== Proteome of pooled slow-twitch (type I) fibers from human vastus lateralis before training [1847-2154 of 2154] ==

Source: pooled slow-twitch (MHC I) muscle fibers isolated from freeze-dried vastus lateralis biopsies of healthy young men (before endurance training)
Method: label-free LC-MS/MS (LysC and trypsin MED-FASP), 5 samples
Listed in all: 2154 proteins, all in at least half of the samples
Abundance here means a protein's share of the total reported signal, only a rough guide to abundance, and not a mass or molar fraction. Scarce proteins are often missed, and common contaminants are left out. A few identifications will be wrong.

rank	gene	name	share (ppm)	seen in
1847	CAND1	Cullin-associated NEDD8-dissociated protein 1	3.1	5/5
1848	CRNN	Cornulin	3.1	3/5
1849	RALY	RNA-binding protein Raly	3.1	4/5
1850	UBE2K	Ubiquitin-conjugating enzyme E2 K	3	4/5
1851	THBS4	Thrombospondin-4	3	3/5
1852	MRPL48	Large ribosomal subunit protein mL48	3	4/5
1853	PM20D2	Xaa-Arg dipeptidase	3	3/5
1854	CRIP1	Cysteine-rich protein 1	3	5/5
1855	SAE1	SUMO-activating enzyme subunit 1	3	5/5
1856	PRUNE1	Exopolyphosphatase PRUNE1	3	5/5
1857	MRPL9	Large ribosomal subunit protein bL9m	3	5/5
1858	BCKDK	Branched-chain alpha-ketoacid dehydrogenase kinase	3	3/5
1859	EMC8	ER membrane protein complex subunit 8	3	3/5
1860	APOL2	Apolipoprotein L2	3	3/5
1861	CDIPT	CDP-diacylglycerol--inositol 3-phosphatidyltransferase	2.9	3/5
1862	OBSL1	Obscurin-like protein 1	2.9	4/5
1863	SQSTM1	Sequestosome-1	2.9	4/5
1864	SURF1	Surfeit locus protein 1	2.9	3/5
1865	FDPS	Farnesyl pyrophosphate synthase	2.9	4/5
1866	ARHGAP1	Rho GTPase-activating protein 1	2.9	4/5
1867	SNX21	Sorting nexin-21	2.9	5/5
1868	CPSF6	Cleavage and polyadenylation specificity factor subunit 6	2.9	5/5
1869	RDH13	Retinol dehydrogenase 13	2.9	4/5
1870	PDK1	[Pyruvate dehydrogenase (acetyl-transferring)] kinase isozyme 1, mitochondrial	2.9	4/5
1871	USP47	Ubiquitin carboxyl-terminal hydrolase 47	2.9	4/5
1872	GORASP2	Golgi reassembly-stacking protein 2	2.9	5/5
1873	RPIA	Ribose-5-phosphate isomerase	2.9	4/5
1874	NTMT1	N-terminal Xaa-Pro-Lys N-methyltransferase 1	2.9	4/5
1875	BPHL	Serine hydrolase BPHL	2.9	5/5
1876	NUCB1	Nucleobindin-1	2.9	5/5
1877	CHP1	Calcineurin B homologous protein 1	2.8	5/5
1878	TMED7/TICAM2	Transmembrane emp24 domain-containing protein 7	2.8	4/5
1879	NDUFAF7	Protein arginine methyltransferase NDUFAF7, mitochondrial	2.8	4/5
1880	SND1	Staphylococcal nuclease domain-containing protein 1	2.8	5/5
1881	TUBB6	Tubulin beta-6 chain	2.8	5/5
1882	POF1B	Protein POF1B	2.8	3/5
1883	SEC16A	Protein transport protein Sec16A	2.8	4/5
1884	RAB5C	Ras-related protein Rab-5C	2.8	5/5
1885	MAPK3	Mitogen-activated protein kinase 3	2.7	3/5
1886	PRXL2A	Peroxiredoxin-like 2A	2.7	5/5
1887	ITGA7	Integrin alpha-7	2.7	4/5
1888	NANS	N-acetylneuraminate-9-phosphate synthase	2.7	5/5
1889	CTNNB1	Catenin beta-1	2.7	5/5
1890	AFM	Afamin	2.7	5/5
1891	STXBP3	Syntaxin-binding protein 3	2.7	4/5
1892	PREB	Guanine nucleotide-exchange factor SEC12	2.7	5/5
1893	TTLL12	Tubulin--tyrosine ligase-like protein 12	2.7	4/5
1894	RBBP7	Histone-binding protein RBBP7	2.7	5/5
1895	PGM2	Phosphopentomutase	2.7	5/5
1896	PARVA	Alpha-parvin	2.7	3/5
1897	C4orf54	Uncharacterized protein C4orf54	2.6	3/5
1898	NFIX	Nuclear factor 1 X-type	2.6	3/5
1899	ABCE1	ATP-binding cassette sub-family E member 1	2.6	5/5
1900	CTNND1	Catenin delta-1	2.6	5/5
1901	SHMT2	Serine hydroxymethyltransferase, mitochondrial	2.6	4/5
1902	LMNB1	Lamin-B1	2.6	4/5
1903	VAT1	Synaptic vesicle membrane protein VAT-1 homolog	2.6	5/5
1904	NFU1	NFU1 iron-sulfur cluster scaffold homolog, mitochondrial	2.6	3/5
1905	PCYT1A	Choline-phosphate cytidylyltransferase A	2.6	4/5
1906	TIMM10	Mitochondrial import inner membrane translocase subunit Tim10	2.6	4/5
1907	MRPS23	Small ribosomal subunit protein mS23	2.6	4/5
1908	PCM1	Pericentriolar material 1 protein	2.5	4/5
1909	APCS	Serum amyloid P-component	2.5	3/5
1910	DMAC1	Distal membrane-arm assembly complex protein 1	2.5	3/5
1911	DCAF11	DDB1- and CUL4-associated factor 11	2.5	3/5
1912	SNX2	Sorting nexin-2	2.5	5/5
1913	CRADD	Death domain-containing protein CRADD	2.5	4/5
1914	MTRES1	Mitochondrial transcription rescue factor 1	2.5	4/5
1915	BOLA2	BolA-like protein 2	2.5	3/5
1916	OSBP	Oxysterol-binding protein 1	2.5	3/5
1917	LRP1	Prolow-density lipoprotein receptor-related protein 1	2.5	5/5
1918	HBS1L	HBS1-like protein	2.5	4/5
1919	STT3A	Dolichyl-diphosphooligosaccharide--protein glycosyltransferase subunit STT3A	2.5	5/5
1920	PTMS	Parathymosin	2.4	3/5
1921	SKIC8	Superkiller complex protein 8	2.4	4/5
1922	TMEM33	Transmembrane protein 33	2.4	3/5
1923	CPA4	Carboxypeptidase A4	2.4	4/5
1924	COX19	Cytochrome c oxidase assembly protein COX19	2.4	4/5
1925	SURF4	Surfeit locus protein 4	2.4	5/5
1926	WDR44	WD repeat-containing protein 44	2.4	4/5
1927	MAPK9	Mitogen-activated protein kinase 9	2.4	4/5
1928	ASPN	Asporin	2.3	3/5
1929	ARSA	Arylsulfatase A	2.3	5/5
1930	LARP1	La-related protein 1	2.3	5/5
1931	CLINT1	Clathrin interactor 1	2.3	5/5
1932	BAG2	BAG family molecular chaperone regulator 2	2.3	5/5
1933	NMT1	Glycylpeptide N-tetradecanoyltransferase 1	2.3	5/5
1934	CIAO1	Probable cytosolic iron-sulfur protein assembly protein CIAO1	2.3	5/5
1935	APMAP	Adipocyte plasma membrane-associated protein	2.3	3/5
1936	SGTA	Small glutamine-rich tetratricopeptide repeat-containing protein alpha	2.3	4/5
1937	FKBP4	Peptidyl-prolyl cis-trans isomerase FKBP4	2.3	4/5
1938	PITPNA	Phosphatidylinositol transfer protein alpha isoform	2.3	4/5
1939	HK2	Hexokinase-2	2.3	3/5
1940	BCO2	Carotenoid-cleaving dioxygenase, mitochondrial	2.2	3/5
1941	ISCA2	Iron-sulfur cluster assembly 2 homolog, mitochondrial	2.2	3/5
1942	STAT3	Signal transducer and activator of transcription 3	2.2	5/5
1943	EFTUD2	116 kDa U5 small nuclear ribonucleoprotein component	2.2	4/5
1944	USP24	Ubiquitin carboxyl-terminal hydrolase 24	2.2	3/5
1945	SRP9	Signal recognition particle 9 kDa protein	2.2	3/5
1946	AASDHPPT	L-aminoadipate-semialdehyde dehydrogenase-phosphopantetheinyl transferase	2.2	5/5
1947	CDNF	Cerebral dopamine neurotrophic factor	2.2	3/5
1948	CAPRIN1	Caprin-1	2.2	5/5
1949	PFDN4	Prefoldin subunit 4	2.2	5/5
1950	NEU3	Sialidase-3	2.2	3/5
1951	EMC10	ER membrane protein complex subunit 10	2.2	5/5
1952	SLC25A5	ADP/ATP translocase 2	2.1	3/5
1953	DNAJA1	DnaJ homolog subfamily A member 1	2.1	5/5
1954	CLIC4	Chloride intracellular channel protein 4	2.1	5/5
1955	AGO2	Protein argonaute-2	2.1	3/5
1956	MAT2B	Methionine adenosyltransferase 2 subunit beta	2.1	5/5
1957	FLOT1	Flotillin-1	2.1	3/5
1958	KRAS	GTPase KRas	2.1	3/5
1959	RPA3	Replication protein A 14 kDa subunit	2	3/5
1960	STAT5B	Signal transducer and activator of transcription 5B	2	3/5
1961	HOMER1	Homer protein homolog 1	2	3/5
1962	DTD1	D-aminoacyl-tRNA deacylase 1	2	4/5
1963	RAP2B/RAP2A	Ras-related protein Rap-2b	2	5/5
1964	MAPKAPK2	MAP kinase-activated protein kinase 2	2	3/5
1965	SSR4	Translocon-associated protein subunit delta	2	5/5
1966	ALOXE3	Hydroperoxide isomerase ALOXE3	1.9	4/5
1967	PUF60	Poly(U)-binding-splicing factor PUF60	1.9	3/5
1968	FLII	Protein flightless-1 homolog	1.9	3/5
1969	SDCBP	Syntenin-1	1.9	5/5
1970	MRPL49	Large ribosomal subunit protein mL49	1.9	3/5
1971	GNAQ	Guanine nucleotide-binding protein G(q) subunit alpha	1.9	4/5
1972	FKBP2	Peptidyl-prolyl cis-trans isomerase FKBP2	1.9	4/5
1973	EIF5B	Eukaryotic translation initiation factor 5B	1.9	5/5
1974	HLA-DRA	HLA class II histocompatibility antigen, DR alpha chain	1.9	4/5
1975	MRPS9	Small ribosomal subunit protein uS9m	1.9	5/5
1976	ACHE	Acetylcholinesterase	1.8	3/5
1977	FUBP1	Far upstream element-binding protein 1	1.8	5/5
1978	SRP72	Signal recognition particle subunit SRP72	1.8	3/5
1979	PPP1R12C	Protein phosphatase 1 regulatory subunit 12C	1.8	3/5
1980	PXN	Paxillin	1.8	4/5
1981	NT5DC1	5'-nucleotidase domain-containing protein 1	1.7	4/5
1982	EIF4E	Eukaryotic translation initiation factor 4E	1.7	3/5
1983	UBXN6	UBX domain-containing protein 6	1.7	3/5
1984	SPAG9	C-Jun-amino-terminal kinase-interacting protein 4	1.7	5/5
1985	NIBAN2	Protein Niban 2	1.7	3/5
1986	MAGOH/MAGOHB	Protein mago nashi homolog	1.7	3/5
1987	CHMP3	Charged multivesicular body protein 3	1.7	3/5
1988	NLN	Neurolysin, mitochondrial	1.7	4/5
1989	PCNP	PEST proteolytic signal-containing nuclear protein	1.6	5/5
1990	GART	Trifunctional purine biosynthetic protein adenosine-3	1.6	5/5
1991	HERC2	E3 ubiquitin-protein ligase HERC2	1.6	3/5
1992	UPF1	Regulator of nonsense transcripts 1	1.6	5/5
1993	SUPV3L1	ATP-dependent RNA helicase SUPV3L1, mitochondrial	1.5	3/5
1994	HSPA12A	Heat shock 70 kDa protein 12A	1.5	4/5
1995	CLEC3B	Tetranectin	1.5	3/5
1996	APIP	Methylthioribulose-1-phosphate dehydratase	1.5	3/5
1997	ETF1	Eukaryotic peptide chain release factor subunit 1	1.5	4/5
1998	PXDN	Peroxidasin homolog	1.5	3/5
1999	SCARB2	Lysosome membrane protein 2	1.5	5/5
2000	PHYKPL	5-phosphohydroxy-L-lysine phospho-lyase	1.5	3/5
2001	HIGD1A	HIG1 domain family member 1A, mitochondrial	1.5	5/5
2002	EIF3M	Eukaryotic translation initiation factor 3 subunit M	1.5	3/5
2003	ACAT2	Acetyl-CoA acetyltransferase, cytosolic	1.5	4/5
2004	KYAT3	Kynurenine--oxoglutarate transaminase 3	1.5	4/5
2005	ROCK2	Rho-associated protein kinase 2	1.4	5/5
2006	ZER1	Protein zer-1 homolog	1.4	4/5
2007	EIF2S3/EIF2S3B	Eukaryotic translation initiation factor 2 subunit 3	1.4	3/5
2008	ILF2	Interleukin enhancer-binding factor 2	1.4	3/5
2009	TIMM10B	Mitochondrial import inner membrane translocase subunit Tim10 B	1.4	3/5
2010	LPP	Lipoma-preferred partner	1.4	4/5
2011	SMAD4	Mothers against decapentaplegic homolog 4	1.4	3/5
2012	CFD	Complement factor D	1.3	4/5
2013	MAPDA	N6-Methyl-AMP deaminase	1.3	3/5
2014	HMCN2	Hemicentin-2	1.3	3/5
2015	GMPS	GMP synthase [glutamine-hydrolyzing]	1.3	3/5
2016	NAPG	Gamma-soluble NSF attachment protein	1.3	4/5
2017	MRPS35	Small ribosomal subunit protein mS35	1.3	3/5
2018	COPB1	Coatomer subunit beta	1.3	5/5
2019	HNRNPF	Heterogeneous nuclear ribonucleoprotein F	1.3	3/5
2020	PODXL	Podocalyxin	1.3	4/5
2021	CLASP1	CLIP-associating protein 1	1.2	4/5
2022	HEBP1	Heme-binding protein 1	1.2	3/5
2023	PSMD9	26S proteasome non-ATPase regulatory subunit 9	1.2	5/5
2024	JMJD7/PLA2G4B	Bifunctional peptidase and (3S)-lysyl hydroxylase JMJD7	1.2	3/5
2025	TIMM23/TIMM23B	Mitochondrial import inner membrane translocase subunit Tim23	1.2	3/5
2026	PGM3	Phosphoacetylglucosamine mutase	1.2	5/5
2027	EFL1	Elongation factor-like GTPase 1	1.2	3/5
2028	SORBS3	Vinexin	1.2	4/5
2029	PEX11B	Peroxisomal membrane protein 11B	1.2	3/5
2030	NEK7	Serine/threonine-protein kinase Nek7	1.2	4/5
2031	FBLN1	Fibulin-1	1.2	5/5
2032	DHX15	ATP-dependent RNA helicase DHX15	1.2	4/5
2033	HP1BP3	Heterochromatin protein 1-binding protein 3	1.2	3/5
2034	RNF14	E3 ubiquitin-protein ligase RNF14	1.2	4/5
2035	LAMTOR3	Ragulator complex protein LAMTOR3	1.1	3/5
2036	PDIA4	Protein disulfide-isomerase A4	1.1	5/5
2037	PRRC1	Protein PRRC1	1.1	4/5
2038	CCDC22	Coiled-coil domain-containing protein 22	1.1	4/5
2039	FAM120A	Constitutive coactivator of PPAR-gamma-like protein 1	1.1	5/5
2040	SRPRB	Signal recognition particle receptor subunit beta	1.1	5/5
2041	DMPK	Myotonin-protein kinase	1.1	4/5
2042	RAB12	Ras-related protein Rab-12	1.1	3/5
2043	SEC61A1/SEC61A2	Protein transport protein Sec61 subunit alpha isoform 1	1.1	3/5
2044	SARNP	SAP domain-containing ribonucleoprotein	1	5/5
2045	NOP58	Nucleolar protein 58	1	4/5
2046	ATP2B4	Plasma membrane calcium-transporting ATPase 4	0.99	4/5
2047	SRPK3	SRSF protein kinase 3	0.99	3/5
2048	VPS33A	Vacuolar protein sorting-associated protein 33A	0.99	4/5
2049	MAP7D1	MAP7 domain-containing protein 1	0.98	5/5
2050	MYOF	Myoferlin	0.98	5/5
2051	FTO	Alpha-ketoglutarate-dependent dioxygenase FTO	0.97	4/5
2052	TMX3	Protein disulfide-isomerase TMX3	0.97	4/5
2053	P3H3	Prolyl 3-hydroxylase 3	0.97	3/5
2054	XPO7	Exportin-7	0.96	3/5
2055	MAP1S	Microtubule-associated protein 1S	0.95	3/5
2056	CEP170	Centrosomal protein 170	0.95	3/5
2057	RTN3	Reticulon-3	0.95	3/5
2058	LASP1	LIM and SH3 domain protein 1	0.94	5/5
2059	UFM1	Ubiquitin-fold modifier 1	0.93	4/5
2060	ZC3H15	Zinc finger CCCH domain-containing protein 15	0.92	5/5
2061	PYGB	Glycogen phosphorylase, brain form	0.92	4/5
2062	CDV3	Protein CDV3 homolog	0.91	4/5
2063	VPS26A	Vacuolar protein sorting-associated protein 26A	0.9	4/5
2064	CTNNA1	Catenin alpha-1	0.9	4/5
2065	ARPC3	Actin-related protein 2/3 complex subunit 3	0.9	3/5
2066	EPPK1	Epiplakin	0.89	4/5
2067	SEC22B	Vesicle-trafficking protein SEC22b	0.88	4/5
2068	GIGYF2	GRB10-interacting GYF protein 2	0.85	4/5
2069	BZW1	eIF5-mimic protein 2	0.85	5/5
2070	GOLGB1	Golgin subfamily B member 1	0.85	3/5
2071	AHNAK2	Protein AHNAK2	0.84	4/5
2072	TMEM43	Transmembrane protein 43	0.84	4/5
2073	AP2B1	AP-2 complex subunit beta	0.81	4/5
2074	FAF2	FAS-associated factor 2	0.8	3/5
2075	COPG1	Coatomer subunit gamma-1	0.79	4/5
2076	RBM8A	RNA-binding protein 8A	0.79	3/5
2077	AHSA1	Activator of 90 kDa heat shock protein ATPase homolog 1	0.78	3/5
2078	ARPC5L	Actin-related protein 2/3 complex subunit 5-like protein	0.75	3/5
2079	ATL3	Atlastin-3	0.73	3/5
2080	MARS1	Methionine--tRNA ligase, cytoplasmic	0.73	3/5
2081	SEC24C	Protein transport protein Sec24C	0.73	3/5
2082	SERPINH1	Serpin H1	0.71	4/5
2083	GGH	Gamma-glutamyl hydrolase	0.7	3/5
2084	MYH11	Myosin-11	0.7	5/5
2085	S100A12	Protein S100-A12	0.68	3/5
2086	AP1B1	AP-1 complex subunit beta-1	0.68	4/5
2087	NRP1	Neuropilin-1	0.68	3/5
2088	ITGA6	Integrin alpha-6	0.64	3/5
2089	NAA10	N-alpha-acetyltransferase 10	0.62	4/5
2090	TXNDC5	Thioredoxin domain-containing protein 5	0.6	4/5
2091	EPB41L2	Band 4.1-like protein 2	0.6	4/5
2092	RANBP1	Ran-specific GTPase-activating protein	0.58	5/5
2093	AP2M1	AP-2 complex subunit mu	0.58	3/5
2094	RPL6	Large ribosomal subunit protein eL6	0.58	5/5
2095	SGSH	N-sulphoglucosamine sulphohydrolase	0.57	3/5
2096	PPP1R12A	Protein phosphatase 1 regulatory subunit 12A	0.57	5/5
2097	SF3B3	Splicing factor 3B subunit 3	0.56	3/5
2098	VCAN	Versican core protein	0.55	3/5
2099	TNPO1	Transportin-1	0.55	5/5
2100	IGBP1	Immunoglobulin-binding protein 1	0.55	3/5
2101	THRAP3	Thyroid hormone receptor-associated protein 3	0.55	4/5
2102	ERO1A	ERO1-like protein alpha	0.54	3/5
2103	GBF1	Golgi-specific brefeldin A-resistance guanine nucleotide exchange factor 1	0.54	5/5
2104	EPN1	Epsin-1	0.53	4/5
2105	ACBD3	Golgi resident protein GCP60	0.53	3/5
2106	TGFB1I1	Transforming growth factor beta-1-induced transcript 1 protein	0.53	4/5
2107	RPL3	Large ribosomal subunit protein uL3	0.53	5/5
2108	MYO1B	Unconventional myosin-Ib	0.51	3/5
2109	MAP1B	Microtubule-associated protein 1B	0.51	3/5
2110	SUGT1	Protein SGT1 homolog	0.5	3/5
2111	UFL1	E3 UFM1-protein ligase 1	0.49	3/5
2112	LMAN2	Vesicular integral-membrane protein VIP36	0.48	3/5
2113	COLGALT1	Procollagen galactosyltransferase 1	0.46	4/5
2114	PCDH1	Protocadherin-1	0.45	3/5
2115	CHMP5	Charged multivesicular body protein 5	0.45	4/5
2116	UACA	Uveal autoantigen with coiled-coil domains and ankyrin repeats	0.45	3/5
2117	GCN1	Stalled ribosome sensor GCN1	0.43	3/5
2118	DYNLRB1	Dynein light chain roadblock-type 1	0.43	5/5
2119	AKT1S1	Proline-rich AKT1 substrate 1	0.43	3/5
2120	NCSTN	Nicastrin	0.43	5/5
2121	RIC8A	Chaperone Ric-8A	0.42	4/5
2122	KTN1	Kinectin	0.39	4/5
2123	MYDGF	Myeloid-derived growth factor	0.39	3/5
2124	CARS1	Cysteine--tRNA ligase, cytoplasmic	0.38	4/5
2125	UBAP2L	Ubiquitin-associated protein 2-like	0.38	5/5
2126	CSPG4	Chondroitin sulfate proteoglycan 4	0.37	4/5
2127	CCDC6	Coiled-coil domain-containing protein 6	0.36	3/5
2128	SEPTIN11	Septin-11	0.34	4/5
2129	NRBP1	Nuclear receptor-binding protein	0.33	5/5
2130	SH3BGRL	Adapter SH3BGRL	0.33	4/5
2131	CTSA	Lysosomal protective protein	0.31	3/5
2132	LZIC	Protein LZIC	0.29	3/5
2133	REXO2	Oligoribonuclease, mitochondrial	0.29	4/5
2134	DBN1	Drebrin	0.28	3/5
2135	IPO9	Importin-9	0.27	5/5
2136	COPA	Coatomer subunit alpha	0.27	4/5
2137	GOLGA3	Golgin subfamily A member 3	0.27	3/5
2138	TRIM28	Transcription intermediary factor 1-beta	0.27	5/5
2139	UGDH	UDP-glucose 6-dehydrogenase	0.27	4/5
2140	SPART	Spartin	0.25	3/5
2141	CRTC1	CREB-regulated transcription coactivator 1	0.23	3/5
2142	IARS1	Isoleucine--tRNA ligase, cytoplasmic	0.22	5/5
2143	EPS15L1	Epidermal growth factor receptor substrate 15-like 1	0.21	3/5
2144	TJP1	Tight junction protein 1	0.2	3/5
2145	MYH10	Myosin-10	0.19	5/5
2146	HDLBP	Vigilin	0.19	4/5
2147	KHSRP	Far upstream element-binding protein 2	0.19	4/5
2148	HYOU1	Hypoxia up-regulated protein 1	0.18	3/5
2149	PSAT1	Phosphoserine aminotransferase	0.17	3/5
2150	GMFB	Glia maturation factor beta	0.14	3/5
2151	AP2A1	AP-2 complex subunit alpha-1	0.13	3/5
2152	CKAP4	Cytoskeleton-associated protein 4	0.082	5/5
2153	GOLIM4	Golgi integral membrane protein 4	0.061	3/5
2154	SEPTIN9	Septin-9	0.056	3/5